== Manganese-binding lipoprotein MntA (mntA) in Bacillus subtilis ==

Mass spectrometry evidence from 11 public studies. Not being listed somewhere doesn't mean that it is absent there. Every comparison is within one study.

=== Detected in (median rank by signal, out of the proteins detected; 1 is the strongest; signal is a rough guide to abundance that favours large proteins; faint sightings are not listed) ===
cultured cells: rank 420 of 1600 (8 studies, middle half 330 to 560)
spores: rank 670 of 1800 (1 study)

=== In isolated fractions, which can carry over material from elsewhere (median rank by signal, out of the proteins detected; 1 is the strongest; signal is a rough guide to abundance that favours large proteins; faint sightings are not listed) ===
cultured cells, culture medium: rank 34 of 120 (1 study)
cultured cells, cytosol: rank 190 of 800 (1 study)

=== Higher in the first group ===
transition phase vs late exponential phase, wild type [Bacillus subtilis 168 cells grown in LB]: 6.6× (n=4)

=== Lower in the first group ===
60 min at 54 °C vs before heat shock, ymcA deletion [Bacillus subtilis cultures grown in LB medium at 37 °C]: 2× (n=3)
20 h vs 8 h of biofilm growth [pellicle biofilm of Bacillus subtilis NCIB 3610]: 3.5× (n=3)